# Teneurin-2 (Tenm2), Rattus norvegicus [Q9R1K2]

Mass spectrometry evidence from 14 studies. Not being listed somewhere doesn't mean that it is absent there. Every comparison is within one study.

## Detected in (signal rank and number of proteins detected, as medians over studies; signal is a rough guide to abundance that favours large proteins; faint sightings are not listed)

PC12 cells	rank 710 of 1900 (1 study)
cortical neurons	rank 1200 of 4700 (1 study)
hippocampus	rank 1600 of 5600 (5 studies, 1600 to 3100)
lateral septum	rank 1400 of 3800 (1 study)
nucleus accumbens	rank 1800 of 5900 (2 studies, 580 to 3000)
frontal cortex	rank 2300 of 6700 (1 study)
medial prefrontal cortex	rank 2500 of 4500 (1 study)
INS-1E cells	rank 5100 of 10000 (1 study)

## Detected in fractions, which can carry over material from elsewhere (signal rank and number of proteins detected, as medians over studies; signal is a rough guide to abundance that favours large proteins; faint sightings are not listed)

frontal cortex, synaptosomes	rank 1800 of 6700 (1 study)

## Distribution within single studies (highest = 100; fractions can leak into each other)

fractions of INS-1E cells: nucleus 100, membranes 92, whole 55, cytoplasm 24

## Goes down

thapsigargin 200 nM (16 h) vs untreated [rat INS-1E insulinoma cells]: 2.1x (n=2)
thapsigargin 200 nM (24 h) vs untreated [rat INS-1E insulinoma cells]: 2.1x (n=2)
1 day of differentiation vs undifferentiated myoblasts [membrane-enriched fraction of rat L6 myoblast cell line differentiated into myotubes]: 1.4x (n=3)
3 days of differentiation vs undifferentiated myoblasts [membrane-enriched fraction of rat L6 myoblast cell line differentiated into myotubes]: 2.5x (n=3)
7-day myotubes vs undifferentiated myoblasts [membrane-enriched fraction of rat L6 myoblast cell line differentiated into myotubes]: 4.8x (n=3)

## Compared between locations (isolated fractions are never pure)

cytoplasm vs total lysate [Rattus norvegicus INS-1E cells]: 3x lower (n=3)
nucleus vs total lysate [Rattus norvegicus INS-1E cells]: 1.7x higher (n=3)

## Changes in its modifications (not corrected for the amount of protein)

S42 phosphorylation (Q9R1K2): hyperosmotic stress vs untreated [differentiated rat L6 myotubes]: 7.9x lower (n=3)
T45 phosphorylation (Q9R1K2): hyperosmotic stress vs untreated [differentiated rat L6 myotubes]: 7.9x lower (n=3)